# Arabidopsis thaliana At5g59870 (Probable histone H2A.7)

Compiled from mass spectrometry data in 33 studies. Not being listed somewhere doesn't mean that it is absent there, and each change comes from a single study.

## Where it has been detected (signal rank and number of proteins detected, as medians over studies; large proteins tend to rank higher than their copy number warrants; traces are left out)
  seed; rank 330 of 7800 (1 study)
  seedling (Arabidopsis thaliana with Actinacidiphila bryophytorum); rank 370 of 2400 (1 study)
  seedling (Arabidopsis thaliana with Actinacidiphila cocklensis); rank 400 of 2400 (1 study)
  shoot; rank 800 of 5200 (2 studies, 190 to 1400)
  whole plant; rank 1400 of 6500 (3 studies, 1300 to 4300)
  leaf; rank 1200 of 3200 (3 studies, 580 to 1500)
  rosette; rank 1600 of 4600 (2 studies, 890 to 2200)
  root; rank 2400 of 6100 (4 studies, 530 to 4400)
  seedling; rank 1900 of 3900 (10 studies, middle half 1500 to 2500)
  mature pollen; rank 2000 of 3700 (1 study)

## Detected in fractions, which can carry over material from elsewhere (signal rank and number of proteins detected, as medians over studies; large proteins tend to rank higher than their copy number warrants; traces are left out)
  leaf nuclei, nuclear extract; rank 7 of 1600 (1 study)
  leaf, cell wall; rank 190 of 2300 (1 study)
  seed, monosomes; rank 800 of 6300 (1 study)
  inflorescence, nuclei-enriched extract; rank 720 of 3200 (1 study)
  root, plasma membrane; rank 1400 of 4800 (1 study)

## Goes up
  pNHP1 line vs wild type, in leaves of 28-day-old Arabidopsis thaliana plants: 2.1× (n=3)
  pNHP2 line vs wild type, in leaves of 28-day-old Arabidopsis thaliana plants: 2.5× (n=3)

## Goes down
  Cvi-0 vs Col-0, imbibed seeds, monosomal fraction, in seeds of Arabidopsis thaliana accession Cvi-0 vs seeds of Arabidopsis thaliana accession Col-0: 8.3× (n=3)
  nitrogen starvation vs control with nitrogen, in Arabidopsis thaliana Col-0 plants: 2.4× (n=4)
  nitrogen starvation vs control with nitrogen, in atg5 knockout, in Arabidopsis thaliana plants: quantified only in atg5 control (n=4)
  nitrogen starvation vs control with nitrogen, in atg7 knockout, in Arabidopsis thaliana plants: 3.3× (n=4)

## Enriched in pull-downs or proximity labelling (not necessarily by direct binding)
  FUL-GFP pull-down vs control anti-GFP IP without FUL-GFP, in anti-GFP immunoprecipitates from nuclei of inflorescence meristems of Arabidopsis thaliana 35S:AP1-GR ap1 cal plants: quantified only in IM FUL-GFP IP (n=2)
  ACINUS-TurboID vs TurboID-YFP control, in streptavidin pull-downs from 10-day-old Arabidopsis thaliana seedlings: 4.1× (n=3)
  ACINUSΔRSB-TurboID vs TurboID-YFP control, in streptavidin pull-downs from 10-day-old Arabidopsis thaliana seedlings: 5.8× (n=3)
  histone H2B-TurboID pull-down vs nuclear TurboID-YFP control, in biotin-labelled streptavidin pull-downs from transgenic Arabidopsis thaliana seedlings expressing nuclear TurboID-YFP: 33× (n=3)
  TurboID-ROP6 pull-down vs TurboID-YFP alone, both IAA-treated, in streptavidin pull-downs from 7-day-old Arabidopsis thaliana seedlings expressing TurboID-Venus-ROP6 vs streptavidin pull-downs from 7-day-old Arabidopsis thaliana seedlings expressing TurboID-YFP: 5.2× (n=3)